Title: ANKHD1 (ANK_REP_REGION domain-containing protein) in Chlorocebus sabaeus [A0A0D9RK88]

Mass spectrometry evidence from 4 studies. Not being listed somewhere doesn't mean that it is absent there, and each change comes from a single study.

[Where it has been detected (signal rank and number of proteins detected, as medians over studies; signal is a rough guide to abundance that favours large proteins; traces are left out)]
Vero E6 cells	#1300 of 5100 (2 studies, 820 to 1700)
Vero E6 cells (Chlorocebus sabaeus with Severe acute respiratory syndrome coronavirus 2)	#1900 of 4400 (3 studies, 970 to 2100)
COS-7 cells	#3200 of 7900 (1 study)